**FA 18:1**

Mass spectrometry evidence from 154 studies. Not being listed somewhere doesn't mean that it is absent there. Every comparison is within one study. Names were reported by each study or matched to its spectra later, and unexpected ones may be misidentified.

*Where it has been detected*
blood plasma (Homo sapiens)  26 studies
liver (Mus musculus)  15 studies
blood serum (Homo sapiens)  11 studies
blood plasma (Mus musculus)  6 studies
blood plasma (Rattus norvegicus)  5 studies
skeletal muscle (Mus musculus)  4 studies
bone marrow-derived macrophages (Mus musculus)  4 studies
blood serum (Mus musculus)  4 studies
urine (Homo sapiens)  3 studies
heart (Mus musculus)  3 studies
kidney (Mus musculus)  3 studies
retina (Mus musculus)  3 studies
larva (Danio rerio)  2 studies
Huh-7 Lok cells (Homo sapiens)  2 studies
liver (Homo sapiens)  2 studies
cerebrospinal fluid (Homo sapiens)  2 studies
umbilical cord blood plasma (Homo sapiens)  2 studies
A375 cells (Homo sapiens)  2 studies
feces (Homo sapiens)  2 studies
brain (Mus musculus)  2 studies
feces (Mus musculus)  2 studies
white adipose tissue (Mus musculus)  2 studies
sciatic nerve (Mus musculus)  2 studies
lung airways (Mus musculus)  2 studies
spleen (Mus musculus)  2 studies
lung (Mus musculus)  2 studies
cultured cells (Trypanosoma brucei brucei)  2 studies
eggs (Aedes albopictus)  1 study
aerial parts (Arabidopsis thaliana)  1 study
uterine flush (Bos taurus)  1 study
follicular fluid (Bos taurus)  1 study
blood serum (Bos taurus)  1 study
milk (Bos taurus)  1 study
whole animal (Caenorhabditis elegans)  1 study
duodenum (Canis lupus familiaris)  1 study
ileum (Canis lupus familiaris)  1 study
colon (Canis lupus familiaris)  1 study
rectum (Canis lupus familiaris)  1 study
1771 cells (Canis lupus familiaris)  1 study
17CM98 cells (Canis lupus familiaris)  1 study
Abram cells (Canis lupus familiaris)  1 study
Angus cells (Canis lupus familiaris)  1 study
Bliley cells (Canis lupus familiaris)  1 study
CML10C2 cells (Canis lupus familiaris)  1 study
CML6M cells (Canis lupus familiaris)  1 study
CMT12 cells (Canis lupus familiaris)  1 study
CMT27 cells (Canis lupus familiaris)  1 study
CTAC cells (Canis lupus familiaris)  1 study
Cindy-HSA cells (Canis lupus familiaris)  1 study
D17 cells (Canis lupus familiaris)  1 study
DH82 cells (Canis lupus familiaris)  1 study
Den-HSA cells (Canis lupus familiaris)  1 study
Gracie cells (Canis lupus familiaris)  1 study
HMPOS cells (Canis lupus familiaris)  1 study
Jones cells (Canis lupus familiaris)  1 study
Kinsey cells (Canis lupus familiaris)  1 study
McKinley cells (Canis lupus familiaris)  1 study
Moresco cells (Canis lupus familiaris)  1 study
Nike cells (Canis lupus familiaris)  1 study
OS24 cells (Canis lupus familiaris)  1 study
OSA8 cells (Canis lupus familiaris)  1 study
PARKS cells (Canis lupus familiaris)  1 study
SB cells (Canis lupus familiaris)  1 study
STSA-1 cells (Canis lupus familiaris)  1 study
Tyler1 cells (Canis lupus familiaris)  1 study
Tyler2 cells (Canis lupus familiaris)  1 study
Yamane cells (Canis lupus familiaris)  1 study
soymilk (Glycine max)  1 study
HEK293 cells (Homo sapiens)  1 study
MDA-MB-468 cells (Homo sapiens)  1 study
kidney (Homo sapiens)  1 study
white adipose tissue (Homo sapiens)  1 study
Huh7 cells (Homo sapiens)  1 study
subcutaneous adipose tissue (Homo sapiens)  1 study
GSC 8-11 cells (Homo sapiens)  1 study
pancreatic cyst fluid (Homo sapiens)  1 study
skeletal muscle (Homo sapiens)  1 study
muscle (Homo sapiens)  1 study
K562 cells (Homo sapiens)  1 study
iPSC-derived cardiomyocytes (Homo sapiens)  1 study
fibroblasts (Homo sapiens)  1 study
platelets (Homo sapiens)  1 study
hepatocytes (Homo sapiens)  1 study
cord blood plasma (Homo sapiens)  1 study
induced neurons (Homo sapiens)  1 study
HOG cells (Homo sapiens)  1 study
left ventricle (Homo sapiens)  1 study
A549 cells (Homo sapiens)  1 study
A549 cells (Homo sapiens with Rickettsia parkeri)  1 study
amniotic fluid (Homo sapiens)  1 study
HCT116 spheroids (Homo sapiens)  1 study
HT-29 spheroids (Homo sapiens)  1 study
CD8 CAR-T cells (Homo sapiens)  1 study
MDA-MB-453 cells (Homo sapiens)  1 study
blood (Homo sapiens)  1 study
mammary epithelial stem-like cells (Homo sapiens)  1 study
A375-VR cells (Homo sapiens)  1 study
temporal cortex (Brodmann area 38) (Homo sapiens)  1 study
Hep3B cells (Homo sapiens)  1 study
red blood cells (Homo sapiens)  1 study
HT-1080 cells (Homo sapiens)  1 study
MDS-L cells (Homo sapiens)  1 study
glioma stem cells (Homo sapiens)  1 study
liver (Macaca fascicularis)  1 study
blood serum (Macaca fascicularis)  1 study
hepatic portal vein serum (Macaca fascicularis)  1 study
blood plasma (Mirounga angustirostris)  1 study
adrenal gland (Mus musculus)  1 study
brown adipose tissue (Mus musculus)  1 study
ear skin (Mus musculus)  1 study
eye (Mus musculus)  1 study
small intestine (Mus musculus)  1 study
testis (Mus musculus)  1 study
proximal small intestine (Mus musculus)  1 study
distal small intestine (Mus musculus)  1 study
gastric antrum (Mus musculus)  1 study
gastric corpus (Mus musculus)  1 study
dorsal root ganglion (Mus musculus)  1 study
epididymal adipose tissue (Mus musculus)  1 study
cerebral cortex (Mus musculus)  1 study
soft tissue sarcoma (Mus musculus)  1 study
NIH-3T3 cells (Mus musculus)  1 study
red blood cells (Mus musculus)  1 study
duodenum (Mus musculus)  1 study
colon (Mus musculus)  1 study
skeletal muscle (tibialis anterior) (Mus musculus)  1 study
skeletal muscle (upper arm) (Mus musculus)  1 study
4T1 cells (Mus musculus)  1 study
macrophages (Mus musculus)  1 study
blood CD8+ T cells (Mus musculus)  1 study
spleen and lymph node CD8+ T cells (Mus musculus)  1 study
blood serum (Mus musculus with Toxoplasma gondii)  1 study
hippocampus (Mus musculus)  1 study
peripheral blood mononuclear cells (Mus musculus)  1 study
spleen macrophages (Mus musculus)  1 study
liver macrophages (Mus musculus)  1 study
lung (Mus musculus with Mycobacterium tuberculosis)  1 study
CAR-T cells (Mus musculus)  1 study
CD8 CAR-T cells (Mus musculus)  1 study
melanoma tumor (Mus musculus)  1 study
blood plasma (Mus musculus with Mus musculus)  1 study
inguinal adipose tissue (Mus musculus)  1 study
perigonadal adipose tissue (Mus musculus)  1 study
heart ventricle (Mus musculus)  1 study
liver tumor (Mus musculus)  1 study
bone marrow-derived macrophages (Mus musculus with Escherichia coli)  1 study
extensor digitorum longus muscle (Mus musculus)  1 study
soleus muscle (Mus musculus)  1 study
cerebrum (Mus musculus)  1 study
CD8+ T cells (Mus musculus)  1 study
spleen (Myotis lucifugus)  1 study
spleen (Myotis lucifugus with Pseudogymnoascus destructans)  1 study
white adipose tissue (Myotis lucifugus)  1 study
aerial parts (Oryza sativa)  1 study
almond milk (Prunus dulcis)  1 study
distal colon (Rattus norvegicus)  1 study
colon (Rattus norvegicus)  1 study
intestinal neoplasm (Rattus norvegicus)  1 study
blood serum (Rattus norvegicus)  1 study
hippocampus (Rattus norvegicus)  1 study
heart (Rattus norvegicus)  1 study
kidney (Rattus norvegicus)  1 study
lung (Rattus norvegicus)  1 study
liver (Rattus norvegicus)  1 study
brown adipose tissue (Rattus norvegicus)  1 study
white adipose tissue (Rattus norvegicus)  1 study
cultured cells (Salmonella enterica)  1 study
adult female worms (Schistosoma mansoni)  1 study
aerial parts (Solanum melongena)  1 study
blood plasma (Sus scrofa)  1 study
optic chiasm (Xenopus laevis)  1 study
optic tectum (Xenopus laevis)  1 study
feces (microbial community with Mus musculus)  1 study

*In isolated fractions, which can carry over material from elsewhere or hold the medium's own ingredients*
culture medium (Cricetulus griseus)  1 study
cultured cells, membranes (Escherichia coli)  1 study
skeletal muscle, mitochondria (Homo sapiens)  1 study
frontal cortex, extracellular vesicles (Homo sapiens)  1 study
gastric antrum, isolated glands (Mus musculus)  1 study
gastric corpus, isolated glands (Mus musculus)  1 study
heart, mitochondria (Mus musculus)  1 study
gastrocnemius muscle, mitochondria (Rattus norvegicus)  1 study
kidney cortex, mitochondria (Rattus norvegicus)  1 study

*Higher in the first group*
blood plasma of mice | db/db diabetic vs db/m control | 2.6x (n=5)
maternal blood plasma from pregnant women | delivery vs first trimester | 1.8x (n=56)
plasma of pregnant women | delivery vs first trimester | 2.4x (n=44)
blood plasma of patients receiving hematopoietic stem cell transplantation | 72 h after total body irradiation vs before irradiation | 1.6x (n=36)
blood plasma of rats fed a high-fat diet vs blood plasma of rats fed a low-fat control diet | high-fat diet vs low-fat control diet, after meal | 2.1x (n=10)
blood plasma of adult male FVB/NJ mice | streptozotocin-induced diabetes (16 weeks) vs non-diabetic vehicle | 1.8x (n=6)
peripheral blood serum of aged male cynomolgus macaques | high-fat high-sugar diet vs chow diet control | 3.9x (n=3)
serum of adults with cholelithiasis vs serum of adults | cholelithiasis with Liver-Gallbladder Damp-Heat syndrome vs healthy | 1.7x (n=28)
bone marrow-derived macrophages differentiated in culture from C57BL/6J mice | TLR7 ligand (48 h) vs untreated | 1.7x (n=4)
bone marrow-derived macrophages differentiated in culture from C57BL/6J mice | TLR9 ligand (48 h) vs untreated | 1.6x (n=4)
bone marrow-derived macrophages from C57BL/6J mice | TLR2 ligand (48 h) vs untreated | 1.6x (n=4)
bone marrow-derived macrophages from C57BL/6J mice | TLR4 ligand (48 h) vs untreated | 1.5x (n=4)
bone marrow-derived macrophages from C57BL/6J mice | TLR7 ligand (48 h) vs untreated | 1.9x (n=4)
bone marrow-derived macrophages from C57BL/6J mice | TLR9 ligand (48 h) vs untreated | 1.9x (n=4)
bone marrow-derived macrophages from C57BL/6J mice, wild-type | TLR4 ligand vs untreated | 2x (n=4)
bone marrow-derived macrophages from mice, cultured with L929-conditioned medium | LPS priming and ATP stimulation vs untreated | 43x (n=4)
cultured bloodstream-form Trypanosoma brucei brucei strain 427 cells | MMV688776 (0.5 µM, 5 h) vs DMSO | 2.6x (n=3)
cultured bloodstream-form Trypanosoma brucei brucei strain 427 cells | MMV688796 (0.5 µM, 5 h) vs DMSO | 3.6x (n=3)
cultured bloodstream-form Trypanosoma brucei brucei strain 427 cells | MMV688797 (0.5 µM, 5 h) vs DMSO | 2.1x (n=4)
cultured bloodstream-form Trypanosoma brucei brucei strain 427 cells | MMV688958 (0.5 µM, 5 h) vs DMSO | 3x (n=4)
cultured bloodstream-form Trypanosoma brucei brucei strain 427 cells | MIPS15 (1 µM, 5 h) vs DMSO | 2x (n=4)
cultured primary human hepatocytes | fatty acid-enriched medium vs untreated | 3.6x (n=4)
human K562 cells | 1000 nM methotrexate (24 h) vs vehicle | 2.2x (n=10)
liver of adult male C57BL/6J wild-type mice | TCDF vs control in wild-type mice | 1.6x (n=4)
liver of aged male cynomolgus macaques | high-fat high-sugar diet vs chow diet control | 3x (n=3)
liver of weanling male mice born to dams fed chow or Western-style diet | maternal Western-style diet vs maternal chow diet | 2.5x (n=3)
red blood cells of mice | 9 Gy irradiation vs not irradiated, after saline infusion | 1.7x (n=4)
sciatic nerve of male C57BL/6 mice | high-fat diet vs control diet, at 24 weeks | 2.3x (n=9)
spleen of mice | 9 Gy irradiation vs not irradiated, both saline-infused | 2.2x (n=4)
spleen of mice | 11 Gy irradiation vs not irradiated, both saline-infused | 1.8x (n=4)
spleen of mice | 7 Gy irradiation vs not irradiated, both iron-infused | 2.4x (n=5)
spleen of mice | 10 Gy irradiation vs not irradiated, both iron-infused | 1.8x (n=5)
spleen of mice | 11 Gy irradiation vs not irradiated, both iron-infused | 1.9x (n=5)
human urine | minimal change disease vs healthy | 2.1x (n=10)

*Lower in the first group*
ventricles of 26-week-old female mice | alkylglycerol diet vs standard chow, in non-transgenic mice | 1.7x (n=11)
ventricles of 26-week-old male mice | alkylglycerol diet vs standard chow, in non-transgenic mice | 1.6x (n=7)
whole 7-day-old zebrafish larvae | ndufs2-/- vs wild type | 6.9x (n=3)
microdissected lung airways of adult male BALB/c mice | house dust mite sensitization vs saline, filtered air | 1.6x (n=8)
B16F10 melanoma tumors grown subcutaneously in mice | SCD inhibitor CAY10566 vs vehicle, both on high oleic acid diet | 3.2x (n=5)
B16F10 melanoma tumors grown subcutaneously in mice | SCD inhibitor CAY10566 with low oleic acid diet vs vehicle with high oleic acid diet | 4.4x (n=5)
tibialis anterior muscle of mice | mdx/mTR vs wild type | 1.7x (n=6)